**Protein abundance in apoptotic human A431 epidermoid carcinoma cells (rows 1–243 of 4385)**

Human A431 epidermoid carcinoma cells were driven into apoptosis with a BH3-mimetic cocktail. ABT-737 blocks the pro-survival proteins Bcl-2 and Bcl-xL, and S63845 blocks MCL-1, which releases BAX and BAK to trigger the intrinsic (mitochondrial) apoptotic pathway. The dying cells were lysed whole, and their proteins were separated on a gel and identified by mass spectrometry. They serve as the reference for the adherent membranous remnants that apoptotic cells leave on the culture dish.

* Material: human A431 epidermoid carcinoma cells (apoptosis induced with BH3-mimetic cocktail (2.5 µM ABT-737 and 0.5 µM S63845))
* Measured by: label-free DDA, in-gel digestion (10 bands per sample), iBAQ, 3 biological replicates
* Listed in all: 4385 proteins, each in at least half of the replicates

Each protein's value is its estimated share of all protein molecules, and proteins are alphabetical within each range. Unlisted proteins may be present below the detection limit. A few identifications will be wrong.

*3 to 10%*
ACTG1 (Actin, cytoplasmic 2).

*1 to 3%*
EEF1A1/EEF1A1P5 (Elongation factor 1-alpha 1); ENO1 (Alpha-enolase); GAPDH (Glyceraldehyde-3-phosphate dehydrogenase); H2AC12/H2AC7/H2AC11/… (Histone H2A type 1-H); H2BC12 (Histone H2B type 1-K); H3C15 (Histone H3.2); H4C1 (Histone H4); HSP90AB1 (Heat shock protein HSP 90-beta); RPS27A/UBB/UBC (Ubiquitin-ribosomal protein eS31 fusion protein); S100A11 (Protein S100-A11); YWHAZ (14-3-3 protein zeta/delta).

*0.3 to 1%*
ACAD9 (Complex I assembly factor ACAD9, mitochondrial); ACTBL2 (Beta-actin-like protein 2); ALDOA (Fructose-bisphosphate aldolase A); ANXA1 (Annexin A1); ANXA2/ANXA2P2 (Annexin A2); ATP5F1A (ATP synthase F(1) complex subunit alpha, mitochondrial); CFL1 (Cofilin-1); EEF1G (Elongation factor 1-gamma); EZR (Ezrin); GSTP1 (Glutathione S-transferase P); HMGB1/HMGB1P1 (High mobility group protein B1); HSP90AA1 (Heat shock protein HSP 90-alpha); HSPA1B/HSPA1A (Heat shock 70 kDa protein 1B); HSPA5 (Endoplasmic reticulum chaperone BiP); HSPA8 (Heat shock cognate 71 kDa protein); HSPD1 (60 kDa heat shock protein, mitochondrial); HSPE1 (10 kDa heat shock protein, mitochondrial); LDHA (L-lactate dehydrogenase A chain); LDHB (L-lactate dehydrogenase B chain); MIF (Macrophage migration inhibitory factor); NPM1 (Nucleophosmin); PDIA3 (Protein disulfide-isomerase A3); PFN1 (Profilin-1); PGAM1 (Phosphoglycerate mutase 1); PGK1 (Phosphoglycerate kinase 1); PHGDH (D-3-phosphoglycerate dehydrogenase); PKM (Pyruvate kinase PKM); PPIA (Peptidyl-prolyl cis-trans isomerase A); PRDX1 (Peroxiredoxin-1).
RAN (GTP-binding nuclear protein Ran); S100A2 (Protein S100-A2); S100A6 (Protein S100-A6); S100P (Protein S100-P); SFN (14-3-3 protein sigma); SLC25A5 (ADP/ATP translocase 2); TAGLN2 (Transgelin-2); TKT (Transketolase); TPI1 (Triosephosphate isomerase); TUBA1B (Tubulin alpha-1B chain); TUBB (Tubulin beta chain); TUBB4B (Tubulin beta-4B chain); TXN (Thioredoxin).

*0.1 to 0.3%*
ACTN4 (Alpha-actinin-4); AHCY (Adenosylhomocysteinase); ALDH1A3 (Retinaldehyde dehydrogenase 3); ANP32A (Acidic leucine-rich nuclear phosphoprotein 32 family member A); ANXA3 (Annexin A3); ANXA5 (Annexin A5); ANXA8L1 (Annexin A8-like protein 1); ARHGDIA (Rho GDP-dissociation inhibitor 1); ASS1 (Argininosuccinate synthase); ATP5F1B (ATP synthase F(1) complex subunit beta, mitochondrial); ATP5ME (ATP synthase F(0) complex subunit e, mitochondrial); ATP5MF (ATP synthase F(0) complex subunit f, mitochondrial); CA2 (Carbonic anhydrase 2); CAP1 (Adenylyl cyclase-associated protein 1); CAPG (Macrophage-capping protein).
CAPZA1 (F-actin-capping protein subunit alpha-1); CCT3 (T-complex protein 1 subunit gamma); CCT4 (T-complex protein 1 subunit delta); CCT6A (T-complex protein 1 subunit zeta); CLIC1 (Chloride intracellular channel protein 1); COTL1 (Coactosin-like protein); CSTB (Cystatin-B); CTSD (Cathepsin D); CYCS (Cytochrome c); DDT/DDTL (D-dopachrome decarboxylase); EEF1B2 (Elongation factor 1-beta); EEF1D (Elongation factor 1-delta); EEF2 (Elongation factor 2); EIF4A1 (Eukaryotic initiation factor 4A-I); EIF5A/EIF5AL1 (Eukaryotic translation initiation factor 5A-1).
FABP5 (Fatty acid-binding protein 5); FAU (Ubiquitin-like FUBI-ribosomal protein eS30 fusion protein); FKBP1A (Peptidyl-prolyl cis-trans isomerase FKBP1A); FLNA (Filamin-A); FSCN1 (Fascin); GDI2 (Rab GDP dissociation inhibitor beta); GLUD1/GLUD2 (Glutamate dehydrogenase 1, mitochondrial); H1-2 (Histone H1.2); HMGB2 (High mobility group protein B2); HNRNPA1/HNRNPA1L2 (Heterogeneous nuclear ribonucleoprotein A1); HNRNPA2B1 (Heterogeneous nuclear ribonucleoproteins A2/B1); HNRNPC (Heterogeneous nuclear ribonucleoproteins C1/C2); HNRNPD (Heterogeneous nuclear ribonucleoprotein D0); HNRNPK (Heterogeneous nuclear ribonucleoprotein K); HNRNPU (Heterogeneous nuclear ribonucleoprotein U).
HSP90B1 (Endoplasmin); HSPA9 (Stress-70 protein, mitochondrial); HSPB1 (Heat shock protein beta-1); KRT2 (Keratin, type II cytoskeletal 2 epidermal); LMNA (Prelamin-A/C); MAGEA4 (Melanoma-associated antigen 4); MDH2 (Malate dehydrogenase, mitochondrial); MYH9 (Myosin-9); MYL6 (Myosin light polypeptide 6); NCL (Nucleolin); NME1 (Nucleoside diphosphate kinase A); P4HB (Protein disulfide-isomerase); PARK7 (Parkinson disease protein 7); PCBP1 (Poly(rC)-binding protein 1); PCNA (Proliferating cell nuclear antigen).
PDIA6 (Protein disulfide-isomerase A6); PDLIM1 (PDZ and LIM domain protein 1); PFKP (ATP-dependent 6-phosphofructokinase, platelet type); PHB1 (Prohibitin 1); PHB2 (Prohibitin-2); PRDX5 (Peroxiredoxin-5, mitochondrial); PRDX6 (Peroxiredoxin-6); PRKCSH (Glucosidase 2 subunit beta); PSME2 (Proteasome activator complex subunit 2); PTBP1 (Polypyrimidine tract-binding protein 1); RANBP1 (Ran-specific GTPase-activating protein); RPL10A (Large ribosomal subunit protein uL1); RPL12 (Large ribosomal subunit protein uL11); RPL13 (Large ribosomal subunit protein eL13); RPL14 (Large ribosomal subunit protein eL14).
RPL19 (Large ribosomal subunit protein eL19); RPL22 (Large ribosomal subunit protein eL22); RPL23A (Large ribosomal subunit protein uL23); RPL26 (Large ribosomal subunit protein uL24); RPL28 (Large ribosomal subunit protein eL28); RPL29 (Large ribosomal subunit protein eL29); RPL3 (Large ribosomal subunit protein uL3); RPL31 (Large ribosomal subunit protein eL31); RPL36 (Large ribosomal subunit protein eL36); RPL4 (Large ribosomal subunit protein uL4); RPL5 (Large ribosomal subunit protein uL18); RPL7 (Large ribosomal subunit protein uL30); RPL7A (Large ribosomal subunit protein eL8); RPL8 (Large ribosomal subunit protein uL2); RPLP0/RPLP0P6 (Large ribosomal subunit protein uL10).
RPLP1 (Large ribosomal subunit protein P1); RPLP2 (Large ribosomal subunit protein P2); RPS10/RPS10P5 (Small ribosomal subunit protein eS10); RPS11 (Small ribosomal subunit protein uS17); RPS12 (Small ribosomal subunit protein eS12); RPS14 (Small ribosomal subunit protein uS11); RPS15A (Small ribosomal subunit protein uS8); RPS16 (Small ribosomal subunit protein uS9); RPS17 (Small ribosomal subunit protein eS17); RPS18 (Small ribosomal subunit protein uS13); RPS19 (Small ribosomal subunit protein eS19); RPS2 (Small ribosomal subunit protein uS5); RPS21 (Small ribosomal subunit protein eS21); RPS23 (Small ribosomal subunit protein uS12); RPS25 (Small ribosomal subunit protein eS25).
RPS26/RPS26P11 (Small ribosomal subunit protein eS26); RPS27 (Small ribosomal subunit protein eS27); RPS28 (Small ribosomal subunit protein eS28); RPS3 (Small ribosomal subunit protein uS3); RPS3A (Small ribosomal subunit protein eS1); RPS4X (Small ribosomal subunit protein eS4, X isoform); RPS5 (Small ribosomal subunit protein uS7); RPS6 (Small ribosomal subunit protein eS6); RPS8 (Small ribosomal subunit protein eS8); RPS9 (Small ribosomal subunit protein uS4); RPSA (Small ribosomal subunit protein uS2); SERPINB5 (Serpin B5); SET (Protein SET); SHMT2 (Serine hydroxymethyltransferase, mitochondrial); SLC3A2 (Amino acid transporter heavy chain SLC3A2).
SNRPD2 (Small nuclear ribonucleoprotein Sm D2); SNRPG/SNRPGP15 (Small nuclear ribonucleoprotein G); SSBP1 (Single-stranded DNA-binding protein, mitochondrial); STIP1 (Stress-induced-phosphoprotein 1); SUMO2 (Small ubiquitin-related modifier 2); TALDO1 (Transaldolase); TCP1 (T-complex protein 1 subunit alpha); TPM4 (Tropomyosin alpha-4 chain); UBA1 (Ubiquitin-like modifier-activating enzyme 1); VCP (Transitional endoplasmic reticulum ATPase); VDAC1 (Non-selective voltage-gated ion channel VDAC1); VDAC2 (Non-selective voltage-gated ion channel VDAC2); WARS1 (Tryptophan--tRNA ligase, cytoplasmic); YWHAB (14-3-3 protein beta/alpha); YWHAE (14-3-3 protein epsilon).
YWHAG (14-3-3 protein gamma); YWHAQ (14-3-3 protein theta).

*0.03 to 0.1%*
AARS1 (Alanine--tRNA ligase, cytoplasmic); ACTC1/ACTA2/ACTG2 (Actin, alpha cardiac muscle 1); ACTN1 (Alpha-actinin-1); ACTR2 (Actin-related protein 2); AK2 (Adenylate kinase 2, mitochondrial); ATP5MG (ATP synthase F(0) complex subunit g, mitochondrial); CACYBP (Calcyclin-binding protein); CALR (Calreticulin); CAPNS1 (Calpain small subunit 1); CAPZB (F-actin-capping protein subunit beta); CBR1 (Carbonyl reductase [NADPH] 1); CCT2 (T-complex protein 1 subunit beta); CCT5 (T-complex protein 1 subunit epsilon); CCT7 (T-complex protein 1 subunit eta).
CCT8 (T-complex protein 1 subunit theta); COX6C (Cytochrome c oxidase subunit 6C); DDX39B (Spliceosome RNA helicase DDX39B); EIF6 (Eukaryotic translation initiation factor 6); GANAB (Neutral alpha-glucosidase AB); GOT2 (Aspartate aminotransferase, mitochondrial); HNRNPL (Heterogeneous nuclear ribonucleoprotein L); MDH1 (Malate dehydrogenase, cytoplasmic); MYL12A/MYL12B (Myosin regulatory light chain 12A); NME2/NME2P1 (Nucleoside diphosphate kinase B); NQO1 (NAD(P)H dehydrogenase [quinone] 1); NUTF2 (Nuclear transport factor 2); PA2G4 (Proliferation-associated protein 2G4); PLP2 (Proteolipid protein 2).
PPA1 (Inorganic pyrophosphatase); PPIB (Peptidyl-prolyl cis-trans isomerase B); PSAT1 (Phosphoserine aminotransferase); PSMA1 (Proteasome subunit alpha type-1); PSMA7 (Proteasome subunit alpha type-7); PSME1 (Proteasome activator complex subunit 1); PTMA (Prothymosin alpha); RAB7A (Ras-related protein Rab-7a); RACK1 (Small ribosomal subunit protein RACK1); RBP1 (Retinol-binding protein 1); RCC1 (Regulator of chromosome condensation); RPL11 (Large ribosomal subunit protein uL5); RPL21 (Large ribosomal subunit protein eL21); RPL23 (Large ribosomal subunit protein uL14).
RPL27 (Large ribosomal subunit protein eL27); RPL30 (Large ribosomal subunit protein eL30); RPL35A (Large ribosomal subunit protein eL33); RPL38 (Large ribosomal subunit protein eL38); RPS13 (Small ribosomal subunit protein uS15); RPS20 (Small ribosomal subunit protein uS10); SERPINB2 (Plasminogen activator inhibitor 2); SFPQ (Splicing factor, proline- and glutamine-rich); SNRPE (Small nuclear ribonucleoprotein E); SYNCRIP (Heterogeneous nuclear ribonucleoprotein Q).

Cytoplasmic actin heads the list, followed by chaperones (HSP90-beta, HSC70), 14-3-3 proteins, core histones and translation elongation factor 1-alpha. Several glycolytic enzymes rank high (enolase, GAPDH, aldolase A, lactate dehydrogenase A, pyruvate kinase, triosephosphate isomerase), as do S100 proteins and the epithelial 14-3-3 sigma (stratifin). Values are relative shares of the total protein signal, not absolute amounts.